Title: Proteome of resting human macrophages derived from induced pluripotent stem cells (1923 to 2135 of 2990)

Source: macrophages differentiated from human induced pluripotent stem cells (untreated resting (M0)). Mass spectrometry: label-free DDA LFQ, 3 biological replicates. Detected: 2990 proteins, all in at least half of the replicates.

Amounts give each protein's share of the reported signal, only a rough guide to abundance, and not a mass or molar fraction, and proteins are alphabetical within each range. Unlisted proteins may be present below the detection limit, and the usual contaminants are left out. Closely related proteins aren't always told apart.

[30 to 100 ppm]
AGL [P35573]; AP2S1 [P53680]; ARID3A [Q99856]; BCAP29 [Q9UHQ4]; CCAR1 [Q8IX12]; CHMP6 [Q96FZ7]; CIAPIN1 [Q6FI81]; CPSF6 [Q16630]; DNAJC7 [Q99615]; DNPEP [Q9ULA0]; EMC2 [Q15006]; ERH [P84090]; ERLIN1 [O75477]; FAM50A [Q14320]; FKBP8 [Q14318]; GALNT12 [Q8IXK2]; GCDH [Q92947]; GMPS [P49915]; ITGA4 [P13612]; KIF2A [O00139].
LXN [Q9BS40]; MAN2C1 [Q9NTJ4]; MAVS [Q7Z434]; MFSD1 [Q9H3U5]; MRPS34 [P82930]; NAXE [Q8NCW5]; NDRG1 [Q92597]; NDUFB3 [O43676]; NDUFS6 [O75380]; NDUFS8 [O00217]; NFU1 [Q9UMS0]; NHLRC3 [Q5JS37]; NUP133 [Q8WUM0]; PDCL3 [Q9H2J4]; PDXDC1 [Q6P996]; PFAS [O15067]; PIP5K1C [O60331]; PIR [O00625]; PITHD1 [Q9GZP4]; POLR2B [P30876].
PPP1CC [P36873]; PRKAA1 [Q13131]; RAB4B [P61018]; RAB9A [P51151]; RAP2A [P10114]; RASSF2 [P50749]; RBM10 [P98175]; RCN3 [Q96D15]; RMDN3 [Q96TC7]; RPA2 [P15927]; RRP12 [Q5JTH9]; SBDS [Q9Y3A5]; SEC24B [O95487]; SIGMAR1 [Q99720]; SKIC8 [Q9GZS3]; SNX4 [O95219]; SON [P18583]; SQSTM1 [Q13501]; TCEA1 [P23193]; TFG [Q92734].
TMBIM1 [Q969X1]; TMEM214 [Q6NUQ4]; TMEM63A [O94886]; TUBB2A [Q13885].

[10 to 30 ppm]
ABCB7 [O75027]; ABCF2 [Q9UG63]; ACAD8 [Q9UKU7]; ACSS2 [Q9NR19]; ACTR10 [Q9NZ32]; ADO [Q96SZ5]; ADRM1 [Q16186]; AGFG1 [P52594]; AGTRAP [Q6RW13]; AIMP2 [Q13155]; AKT1 [P31749]; ALOX5AP [P20292]; ARFGAP1 [Q8N6T3]; ARHGAP5 [Q13017]; ATXN10 [Q9UBB4]; AUP1 [Q9Y679]; BCL2L13 [Q9BXK5]; BDH1 [Q02338]; CBFB [Q13951]; CBL [P22681]; CBX1 [P83916].
CD2AP [Q9Y5K6]; CELF2 [O95319]; CHCHD4 [Q8N4Q1]; CHMP2B [Q9UQN3]; CIAO1 [O76071]; CLPP [Q16740]; CNRIP1 [Q96F85]; COX7A2L [O14548]; CSNK2A2 [P19784]; CTNND1 [O60716]; CUL5 [Q93034]; CXorf38 [Q8TB03]; CYP2S1 [Q96SQ9]; DCUN1D1 [Q96GG9]; DDX23 [Q9BUQ8]; DRAP1 [Q14919]; DUT [P33316]; EMC7 [Q9NPA0]; ENG [P17813]; FAM98B [Q52LJ0]; FARP1 [Q9Y4F1].
FDFT1 [P37268]; FDXR [P22570]; FEN1 [P39748]; FLNC [Q14315]; FNTA [P49354]; FYB1 [O15117]; GDAP2 [Q9NXN4]; GMIP [Q9P107]; GPRIN3 [Q6ZVF9]; GPS1 [Q13098]; GRIPAP1 [Q4V328]; GRSF1 [Q12849]; GTF2I [P78347]; HDGFL2 [Q7Z4V5]; HNRNPLL [Q8WVV9]; HPGDS [O60760]; IFI35 [P80217]; ITGA3 [P26006]; KPNA4 [O00629]; LAMTOR2 [Q9Y2Q5]; LIMD2 [Q9BT23].
LRRC57 [Q8N9N7]; LSM2 [Q9Y333]; LYPLAL1 [Q5VWZ2]; MACROH2A2 [Q9P0M6]; MAGED2 [Q9UNF1]; MAP7D1 [Q3KQU3]; MMAB [Q96EY8]; MPDU1 [O75352]; MRPL19 [P49406]; MRPS2 [Q9Y399]; MRPS23 [Q9Y3D9]; MRPS31 [Q92665]; MRRF [Q96E11]; MTHFD1L [Q6UB35]; MYBBP1A [Q9BQG0]; MYO6 [Q9UM54]; NADK2 [Q4G0N4]; NAPRT [Q6XQN6]; NDUFA13 [Q9P0J0]; NDUFA4 [O00483]; NEK7 [Q8TDX7].
NFS1 [Q9Y697]; NRDC [O43847]; NT5C [Q8TCD5]; NUDT1 [P36639]; NUP98 [P52948]; OGFR [Q9NZT2]; OGT [O15294]; PCNA [P12004]; PCNP [Q8WW12]; PDS5B [Q9NTI5]; PEA15 [Q15121]; PHPT1 [Q9NRX4]; PKN1 [Q16512]; PLBD1 [Q6P4A8]; PLXNB2 [O15031]; POLDIP2 [Q9Y2S7]; POLR2E [P19388]; PPM1A [P35813]; PPP1R21 [Q6ZMI0]; PPP5C [P53041]; PRKCA [P17252].
PRPS2 [P11908]; PSMB10 [P40306]; PSMD9 [O00233]; PTBP3 [O95758]; QNG1 [Q5T6V5]; RABGAP1 [Q9Y3P9]; RAP2C [Q9Y3L5]; RBM47 [A0AV96]; RIPK1 [Q13546]; RNMT [O43148]; RPE [Q96AT9]; SART1 [O43290]; SART3 [Q15020]; SCO2 [O43819]; SDC2 [P34741]; SLC44A2 [Q8IWA5]; SLC7A5 [Q01650]; SMC3 [Q9UQE7]; SNW1 [Q13573]; SPRYD4 [Q8WW59]; SPTLC1 [O15269].
STAM [Q92783]; STUB1 [Q9UNE7]; STX11 [O75558]; SUMO1 [P63165]; TCERG1 [O14776]; TEX2 [Q8IWB9]; TEX264 [Q9Y6I9]; TGOLN2 [O43493]; THYN1 [Q9P016]; TIPRL [O75663]; TMEM33 [P57088]; TMLHE [Q9NVH6]; TOMM22 [Q9NS69]; TPM1 [P09493]; TRAM1 [Q15629]; TRNP1 [Q6NT89]; TSFM [P43897]; TSNAX [Q99598]; TXN2 [Q99757]; VPS28 [Q9UK41]; WDR37 [Q9Y2I8].
XPO7 [Q9UIA9]; ZC3H15 [Q8WU90].